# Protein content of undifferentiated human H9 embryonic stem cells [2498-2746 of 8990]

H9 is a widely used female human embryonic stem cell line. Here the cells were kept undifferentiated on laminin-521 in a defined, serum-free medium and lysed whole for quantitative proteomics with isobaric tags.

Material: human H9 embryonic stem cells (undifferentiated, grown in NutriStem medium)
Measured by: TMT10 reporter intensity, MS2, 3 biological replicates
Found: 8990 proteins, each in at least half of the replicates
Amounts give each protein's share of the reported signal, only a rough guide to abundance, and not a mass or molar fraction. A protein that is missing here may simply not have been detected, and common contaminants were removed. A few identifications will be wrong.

STAMBP – STAM-binding protein [O95630]; 110 ppm
MID1 – E3 ubiquitin-protein ligase Midline-1 [O15344]; 110 ppm
CSNK1A1/CSNK1A1L – Casein kinase I isoform alpha [P48729]; 110 ppm
PSMD9 – 26S proteasome non-ATPase regulatory subunit 9 [O00233]; 110 ppm
GNA13 – Guanine nucleotide-binding protein subunit alpha-13 [Q14344]; 110 ppm
PPIP5K2 – Inositol hexakisphosphate and diphosphoinositol-pentakisphosphate kinase 2 [O43314]; 110 ppm
TUBGCP3 – Gamma-tubulin complex component 3 [Q96CW5]; 110 ppm
MRTO4 – mRNA turnover protein 4 homolog [Q9UKD2]; 110 ppm
DHTKD1 – 2-oxoadipate dehydrogenase complex component E1 [Q96HY7]; 110 ppm
ALMS1 – Centrosome-associated protein ALMS1 [Q8TCU4]; 110 ppm
NIP7 – 60S ribosome subunit biogenesis protein NIP7 homolog [Q9Y221]; 110 ppm
EEF1E1 – Eukaryotic translation elongation factor 1 epsilon-1 [O43324]; 110 ppm
ARID4B – AT-rich interactive domain-containing protein 4B [Q4LE39]; 110 ppm
SEC61B – Protein transport protein Sec61 subunit beta [P60468]; 110 ppm
YAP1 – Transcriptional coactivator YAP1 [P46937]; 110 ppm
RAF1 – RAF proto-oncogene serine/threonine-protein kinase [P04049]; 110 ppm
BCAR1 – Breast cancer anti-estrogen resistance protein 1 [P56945]; 110 ppm
MED24 – Mediator of RNA polymerase II transcription subunit 24 [O75448]; 110 ppm
VTA1 – Vacuolar protein sorting-associated protein VTA1 homolog [Q9NP79]; 110 ppm
LSM4 – U6 snRNA-associated Sm-like protein LSm4 [Q9Y4Z0]; 110 ppm
RICTOR – Rapamycin-insensitive companion of mTOR [Q6R327]; 110 ppm
PAF1 – RNA polymerase II-associated factor 1 homolog [Q8N7H5]; 110 ppm
AHCYL1 – S-adenosylhomocysteine hydrolase-like protein 1 [O43865]; 110 ppm
GABPA – GA-binding protein alpha chain [Q06546]; 110 ppm
NHLRC2 – NHL repeat-containing protein 2 [Q8NBF2]; 110 ppm
WASHC4 – WASH complex subunit 4 [Q2M389]; 110 ppm
SCPEP1 – Retinoid-inducible serine carboxypeptidase [Q9HB40]; 110 ppm
TTC28 – Tetratricopeptide repeat protein 28 [Q96AY4]; 110 ppm
SLAIN2 – SLAIN motif-containing protein 2 [Q9P270]; 110 ppm
FHL2 – Four and a half LIM domains protein 2 [Q14192]; 110 ppm
JARID2 – Protein Jumonji [Q92833]; 110 ppm
METTL16 – RNA N(6)-adenosine-methyltransferase METTL16 [Q86W50]; 110 ppm
UBE2M – NEDD8-conjugating enzyme Ubc12 [P61081]; 110 ppm
AK4 – Adenylate kinase 4, mitochondrial [P27144]; 110 ppm
HLTF – Helicase-like transcription factor [Q14527]; 110 ppm
UCHL3 – Ubiquitin carboxyl-terminal hydrolase isozyme L3 [P15374]; 110 ppm
HACD3 – Very-long-chain (3R)-3-hydroxyacyl-CoA dehydratase 3 [Q9P035]; 110 ppm
ACAD9 – Complex I assembly factor ACAD9, mitochondrial [Q9H845]; 110 ppm
NDRG3 – Protein NDRG3 [Q9UGV2]; 110 ppm
IFI16 – Gamma-interferon-inducible protein 16 [Q16666]; 110 ppm
HMGA1 – High mobility group protein HMG-I/HMG-Y [P17096]; 110 ppm
GNPAT – Dihydroxyacetone phosphate acyltransferase [O15228]; 110 ppm
CCN1 – CCN family member 1 [O00622]; 110 ppm
RPL36AL – Ribosomal protein eL42-like [Q969Q0]; 110 ppm
IMP4 – U3 small nucleolar ribonucleoprotein protein IMP4 [Q96G21]; 110 ppm
SPECC1 – Cytospin-B [Q5M775]; 110 ppm
PYCR2 – Pyrroline-5-carboxylate reductase 2 [Q96C36]; 110 ppm
BAIAP2L1 – BAR/IMD domain-containing adapter protein 2-like 1 [Q9UHR4]; 110 ppm
THOC7 – THO complex subunit 7 [Q6I9Y2]; 110 ppm
ARVCF – Splicing regulator ARVCF [O00192]; 110 ppm
TIMM13 – Mitochondrial import inner membrane translocase subunit Tim13 [Q9Y5L4]; 110 ppm
HAUS3 – HAUS augmin-like complex subunit 3 [Q68CZ6]; 110 ppm
VPS18 – Vacuolar protein sorting-associated protein 18 homolog [Q9P253]; 110 ppm
LRSAM1 – E3 ubiquitin-protein ligase LRSAM1 [Q6UWE0]; 110 ppm
ACOT9 – Acyl-coenzyme A thioesterase 9, mitochondrial [Q9Y305]; 110 ppm
LCMT1 – Leucine carboxyl methyltransferase 1 [Q9UIC8]; 110 ppm
SYT1 – Synaptotagmin-1 [P21579]; 110 ppm
P3H3 – Prolyl 3-hydroxylase 3 [Q8IVL6]; 110 ppm
GTPBP6 – Putative GTP-binding protein 6 [O43824]; 110 ppm
ARF6 – ADP-ribosylation factor 6 [P62330]; 110 ppm
VPS33A – Vacuolar protein sorting-associated protein 33A [Q96AX1]; 110 ppm
IFT27 – Intraflagellar transport protein 27 homolog [Q9BW83]; 110 ppm
USP25 – Ubiquitin carboxyl-terminal hydrolase 25 [Q9UHP3]; 110 ppm
RWDD1 – RWD domain-containing protein 1 [Q9H446]; 110 ppm
POLR2G – DNA-directed RNA polymerase II subunit RPB7 [P62487]; 110 ppm
PMVK – Phosphomevalonate kinase [Q15126]; 110 ppm
MKLN1 – Muskelin [Q9UL63]; 110 ppm
GNA11 – Guanine nucleotide-binding protein subunit alpha-11 [P29992]; 110 ppm
NECTIN2 – Nectin-2 [Q92692]; 110 ppm
ISY1 – Pre-mRNA-splicing factor ISY1 homolog [Q9ULR0]; 110 ppm
RNASEH2B – Ribonuclease H2 subunit B [Q5TBB1]; 110 ppm
CNBP – CCHC-type zinc finger nucleic acid binding protein [P62633]; 110 ppm
DCAF13 – DDB1- and CUL4-associated factor 13 [Q9NV06]; 110 ppm
MRPL45 – Large ribosomal subunit protein mL45 [Q9BRJ2]; 110 ppm
TMX3 – Protein disulfide-isomerase TMX3 [Q96JJ7]; 110 ppm
ANKS1A – Ankyrin repeat and SAM domain-containing protein 1A [Q92625]; 110 ppm
NCK1 – SH2/SH3 adapter protein NCK1 [P16333]; 110 ppm
STRN3 – Striatin-3 [Q13033]; 110 ppm
CAMSAP2 – Calmodulin-regulated spectrin-associated protein 2 [Q08AD1]; 110 ppm
ELP3 – Elongator complex protein 3 [Q9H9T3]; 110 ppm
DNAAF2 – Protein kintoun [Q9NVR5]; 110 ppm
FAF2 – FAS-associated factor 2 [Q96CS3]; 110 ppm
SEMA6A – Semaphorin-6A [Q9H2E6]; 110 ppm
WIPF2 – WAS/WASL-interacting protein family member 2 [Q8TF74]; 110 ppm
FXR2 – RNA-binding protein FXR2 [P51116]; 110 ppm
APPL2 – DCC-interacting protein 13-beta [Q8NEU8]; 110 ppm
NUDT11 – Diphosphoinositol polyphosphate phosphohydrolase 3-beta [Q96G61]; 110 ppm
PRORP – Mitochondrial ribonuclease P catalytic subunit [O15091]; 110 ppm
MTCL1 – Microtubule cross-linking factor 1 [Q9Y4B5]; 110 ppm
CHTF18 – Chromosome transmission fidelity protein 18 homolog [Q8WVB6]; 110 ppm
KAT8 – Histone acetyltransferase KAT8 [Q9H7Z6]; 110 ppm
PRKACA – cAMP-dependent protein kinase catalytic subunit alpha [P17612]; 100 ppm
KDM5C – Lysine-specific demethylase 5C [P41229]; 100 ppm
TENM3 – Teneurin-3 [Q9P273]; 100 ppm
DDX41 – Probable ATP-dependent RNA helicase DDX41 [Q9UJV9]; 100 ppm
CDH2 – Cadherin-2 [P19022]; 100 ppm
OPTN – Optineurin [Q96CV9]; 100 ppm
BROX – BRO1 domain-containing protein BROX [Q5VW32]; 100 ppm
BLVRA – Biliverdin reductase A [P53004]; 100 ppm
MRPL17 – Large ribosomal subunit protein bL17m [Q9NRX2]; 100 ppm
SLIRP – SRA stem-loop-interacting RNA-binding protein, mitochondrial [Q9GZT3]; 100 ppm
CKAP2 – Cytoskeleton-associated protein 2 [Q8WWK9]; 100 ppm
RNF114 – E3 ubiquitin-protein ligase RNF114 [Q9Y508]; 100 ppm
NCK2 – Cytoplasmic protein NCK2 [O43639]; 100 ppm
COX5A – Cytochrome c oxidase subunit 5A, mitochondrial [P20674]; 100 ppm
PNPLA6 – Patatin-like phospholipase domain-containing protein 6 [Q8IY17]; 100 ppm
ARF4 – ADP-ribosylation factor 4 [P18085]; 100 ppm
TACC2 – Transforming acidic coiled-coil-containing protein 2 [O95359]; 100 ppm
TSC2 – Tuberin [P49815]; 100 ppm
EMG1 – Ribosomal RNA small subunit methyltransferase NEP1 [Q92979]; 100 ppm
PSME3IP1 – PSME3-interacting protein [Q9GZU8]; 100 ppm
CNOT10 – CCR4-NOT transcription complex subunit 10 [Q9H9A5]; 100 ppm
ASAP1 – Arf-GAP with SH3 domain, ANK repeat and PH domain-containing protein 1 [Q9ULH1]; 100 ppm
MFAP1 – Microfibrillar-associated protein 1 [P55081]; 100 ppm
APLP2 – Amyloid beta precursor like protein 2 [Q06481]; 100 ppm
SLC4A7 – Sodium bicarbonate cotransporter 3 [Q9Y6M7]; 100 ppm
NOC3L – Nucleolar complex protein 3 homolog [Q8WTT2]; 100 ppm
TRIP4 – Activating signal cointegrator 1 [Q15650]; 100 ppm
TOPBP1 – DNA topoisomerase 2-binding protein 1 [Q92547]; 100 ppm
ESYT2 – Extended synaptotagmin-2 [A0FGR8]; 100 ppm
AAAS – Aladin [Q9NRG9]; 100 ppm
SYT6 – Synaptotagmin-6 [Q5T7P8]; 100 ppm
AP2A2 – AP-2 complex subunit alpha-2 [O94973]; 100 ppm
GAP43 – Neuromodulin [P17677]; 100 ppm
GLB1 – Beta-galactosidase [P16278]; 100 ppm
PWWP2A – PWWP domain-containing protein 2A [Q96N64]; 100 ppm
GOLIM4 – Golgi integral membrane protein 4 [O00461]; 100 ppm
QDPR – Dihydropteridine reductase [P09417]; 100 ppm
CUX1 – Homeobox protein cut-like 1 [P39880]; 100 ppm
ZZEF1 – Zinc finger ZZ-type and EF-hand domain-containing protein 1 [O43149]; 100 ppm
SPG7 – Mitochondrial inner membrane m-AAA protease component paraplegin [Q9UQ90]; 100 ppm
OXA1L – Mitochondrial inner membrane protein OXA1L [Q15070]; 100 ppm
SNTB1 – Beta-1-syntrophin [Q13884]; 100 ppm
CLPTM1 – Putative lipid scramblase CLPTM1 [O96005]; 100 ppm
SLC25A22 – Mitochondrial glutamate carrier 1 [Q9H936]; 100 ppm
MMP14 – Matrix metalloproteinase-14 [P50281]; 100 ppm
NARS2 – Asparaginyl-tRNA synthetase [Q96I59]; 100 ppm
PLPBP – Pyridoxal phosphate homeostasis protein [O94903]; 100 ppm
PRKAG1 – 5'-AMP-activated protein kinase subunit gamma-1 [P54619]; 100 ppm
UBE2C – Ubiquitin-conjugating enzyme E2 C [O00762]; 100 ppm
CAP2 – Adenylyl cyclase-associated protein 2 [P40123]; 100 ppm
COQ5 – 2-methoxy-6-polyprenyl-1,4-benzoquinol methylase, mitochondrial [Q5HYK3]; 100 ppm
STK24 – Serine/threonine-protein kinase 24 [Q9Y6E0]; 100 ppm
TMED2 – Transmembrane emp24 domain-containing protein 2 [Q15363]; 100 ppm
EMSY – BRCA2-interacting transcriptional repressor EMSY [Q7Z589]; 100 ppm
AIP – AH receptor-interacting protein [O00170]; 100 ppm
CNN1 – Calponin-1 [P51911]; 100 ppm
MRPL10 – Large ribosomal subunit protein uL10m [Q7Z7H8]; 100 ppm
TPMT – Thiopurine S-methyltransferase [P51580]; 100 ppm
GNE – Bifunctional UDP-N-acetylglucosamine 2-epimerase/N-acetylmannosamine kinase [Q9Y223]; 100 ppm
DDX47 – Probable ATP-dependent RNA helicase DDX47 [Q9H0S4]; 100 ppm
MTCH2 – Mitochondrial carrier homolog 2 [Q9Y6C9]; 100 ppm
PDCD5 – Programmed cell death protein 5 [O14737]; 100 ppm
DAZAP1 – DAZ-associated protein 1 [Q96EP5]; 100 ppm
XRCC1 – DNA repair protein XRCC1 [P18887]; 100 ppm
PPP4R1 – Serine/threonine-protein phosphatase 4 regulatory subunit 1 [Q8TF05]; 100 ppm
BAZ2A – Bromodomain adjacent to zinc finger domain protein 2A [Q9UIF9]; 100 ppm
DNPEP – Aspartyl aminopeptidase [Q9ULA0]; 100 ppm
FMNL2 – Formin-like protein 2 [Q96PY5]; 100 ppm
RHPN2 – Rhophilin-2 [Q8IUC4]; 100 ppm
DCPS – m7GpppX diphosphatase [Q96C86]; 100 ppm
LRRC8A – Volume-regulated anion channel subunit LRRC8A [Q8IWT6]; 100 ppm
ANXA4 – Annexin A4 [P09525]; 100 ppm
PCID2 – PCI domain-containing protein 2 [Q5JVF3]; 100 ppm
SRP19 – Signal recognition particle 19 kDa protein [P09132]; 100 ppm
VPS29 – Vacuolar protein sorting-associated protein 29 [Q9UBQ0]; 100 ppm
TSFM – Elongation factor Ts, mitochondrial [P43897]; 100 ppm
RHEB – GTP-binding protein Rheb [Q15382]; 100 ppm
DECR1 – 2,4-dienoyl-CoA reductase [(3E)-enoyl-CoA-producing], mitochondrial [Q16698]; 100 ppm
ATP6V0D1 – V-type proton ATPase subunit d 1 [P61421]; 100 ppm
EMD – Emerin [P50402]; 100 ppm
KPNA1 – Importin subunit alpha-5 [P52294]; 100 ppm
ZNF185 – Zinc finger protein 185 [O15231]; 100 ppm
SEC24B – Protein transport protein Sec24B [O95487]; 100 ppm
MARK3 – MAP/microtubule affinity-regulating kinase 3 [P27448]; 100 ppm
SRSF5 – Serine/arginine-rich splicing factor 5 [Q13243]; 100 ppm
NLGN4X/NLGN4Y – Neuroligin-4, X-linked [Q8N0W4]; 100 ppm
PAPSS2 – Bifunctional 3'-phosphoadenosine 5'-phosphosulfate synthase 2 [O95340]; 100 ppm
FNDC3B – Fibronectin type III domain-containing protein 3B [Q53EP0]; 100 ppm
HMOX1 – Heme oxygenase 1 [P09601]; 100 ppm
DTYMK – Thymidylate kinase [P23919]; 100 ppm
TBL2 – Transducin beta-like protein 2 [Q9Y4P3]; 100 ppm
EHD2 – EH domain-containing protein 2 [Q9NZN4]; 100 ppm
PRKRA – Interferon-inducible double-stranded RNA-dependent protein kinase activator A [O75569]; 100 ppm
FAH – Fumarylacetoacetase [P16930]; 100 ppm
TCEAL4 – Transcription elongation factor A protein-like 4 [Q96EI5]; 100 ppm
DDX55 – ATP-dependent RNA helicase DDX55 [Q8NHQ9]; 100 ppm
TTI1 – TELO2-interacting protein 1 homolog [O43156]; 100 ppm
MRPL38 – Large ribosomal subunit protein mL38 [Q96DV4]; 100 ppm
ATP5MG – ATP synthase F(0) complex subunit g, mitochondrial [O75964]; 100 ppm
ARHGEF18 – Rho guanine nucleotide exchange factor 18 [Q6ZSZ5]; 100 ppm
CREBBP – CREB-binding protein [Q92793]; 100 ppm
HLA-A – HLA class I histocompatibility antigen, A alpha chain [P04439]; 100 ppm
GRHPR – Glyoxylate reductase/hydroxypyruvate reductase [Q9UBQ7]; 100 ppm
WDR6 – tRNA (34-2'-O)-methyltransferase regulator WDR6 [Q9NNW5]; 100 ppm
TIA1 – Cytotoxic granule associated RNA binding protein TIA1 [P31483]; 100 ppm
ENPP1 – Ectonucleotide pyrophosphatase/phosphodiesterase family member 1 [P22413]; 100 ppm
FAM118B – Protein FAM118B [Q9BPY3]; 100 ppm
ZCCHC3 – Zinc finger CCHC domain-containing protein 3 [Q9NUD5]; 100 ppm
SLC29A1 – Equilibrative nucleoside transporter 1 [Q99808]; 100 ppm
DYRK1A – Dual specificity tyrosine-phosphorylation-regulated kinase 1A [A0A2R8Y6I6]; 100 ppm
MAP4K3 – Mitogen-activated protein kinase kinase kinase kinase 3 [Q8IVH8]; 100 ppm
GMPPB – Mannose-1-phosphate guanylyltransferase catalytic subunit beta [Q9Y5P6]; 100 ppm
POLR2C – DNA-directed RNA polymerase II subunit RPB3 [P19387]; 100 ppm
IDH3A – Isocitrate dehydrogenase [NAD] subunit alpha, mitochondrial [P50213]; 100 ppm
CD109 – CD109 antigen [Q6YHK3]; 100 ppm
CNPY3 – Protein canopy homolog 3 [Q9BT09]; 100 ppm
TRIP6 – Thyroid receptor-interacting protein 6 [Q15654]; 100 ppm
VPS13A – Intermembrane lipid transfer protein VPS13A [Q96RL7]; 99 ppm
SMTN – Smoothelin [P53814]; 99 ppm
DHFR – Dihydrofolate reductase [P00374]; 99 ppm
MAN2B1 – Lysosomal alpha-mannosidase [O00754]; 99 ppm
BAZ1A – Bromodomain adjacent to zinc finger domain protein 1A [Q9NRL2]; 99 ppm
NEXN – Nexilin [Q0ZGT2]; 99 ppm
BDH2 – Dehydrogenase/reductase SDR family member 6 [Q9BUT1]; 99 ppm
NDUFA2 – NADH dehydrogenase [ubiquinone] 1 alpha subcomplex subunit 2 [O43678]; 99 ppm
PATZ1 – POZ-, AT hook-, and zinc finger-containing protein 1 [Q9HBE1]; 99 ppm
RPF1 – Ribosome production factor 1 [Q9H9Y2]; 99 ppm
PPP2R1B – Serine/threonine-protein phosphatase 2A 65 kDa regulatory subunit A beta isoform [P30154]; 99 ppm
COG4 – Conserved oligomeric Golgi complex subunit 4 [Q9H9E3]; 99 ppm
SCAF4 – SR-related and CTD-associated factor 4 [O95104]; 99 ppm
PCNT – Pericentrin [O95613]; 99 ppm
NOP53 – Ribosome biogenesis protein NOP53 [Q9NZM5]; 99 ppm
POLR1G – DNA-directed RNA polymerase I subunit RPA34 [O15446]; 99 ppm
SUGP1 – SURP and G-patch domain-containing protein 1 [Q8IWZ8]; 99 ppm
EPB41L5 – Band 4.1-like protein 5 [Q9HCM4]; 99 ppm
SYNE1 – Nesprin-1 [Q8NF91]; 99 ppm
LGMN – Legumain [Q99538]; 99 ppm
AP3S1 – AP-3 complex subunit sigma-1 [Q92572]; 99 ppm
MTPN – Myotrophin [P58546]; 99 ppm
RBM5 – RNA-binding protein 5 [P52756]; 99 ppm
PCYT1A – Choline-phosphate cytidylyltransferase A [P49585]; 99 ppm
UBXN1 – UBX domain-containing protein 1 [Q04323]; 99 ppm
FAM98B – Protein FAM98B [Q52LJ0]; 99 ppm
LIN28B – Lin-28 homolog B [A0A1B0GVD3]; 99 ppm
CAPNS1 – Calpain small subunit 1 [P04632]; 99 ppm
NDUFA9 – NADH dehydrogenase [ubiquinone] 1 alpha subcomplex subunit 9, mitochondrial [Q16795]; 98 ppm
TATDN1 – Deoxyribonuclease TATDN1 [Q6P1N9]; 98 ppm
CFAP298 – Cilia- and flagella-associated protein 298 [P57076]; 98 ppm
EFHD2 – EF-hand domain-containing protein D2 [Q96C19]; 98 ppm
H2AZ2/H2AZ1 – Histone H2A.V [Q71UI9]; 98 ppm
GPX8 – Probable glutathione peroxidase 8 [Q8TED1]; 98 ppm
SUCLG1 – Succinate--CoA ligase [ADP/GDP-forming] subunit alpha, mitochondrial [P53597]; 98 ppm
BRD7 – Bromodomain-containing protein 7 [Q9NPI1]; 98 ppm
INTS9 – Integrator complex subunit 9 [Q9NV88]; 98 ppm
DCTD – Deoxycytidylate deaminase [P32321]; 98 ppm
SNX4 – Sorting nexin-4 [O95219]; 98 ppm
CCZ1/CCZ1B – Vacuolar fusion protein CCZ1 homolog [P86791]; 98 ppm
POLR2E – DNA-directed RNA polymerases I, II, and III subunit RPABC1 [P19388]; 98 ppm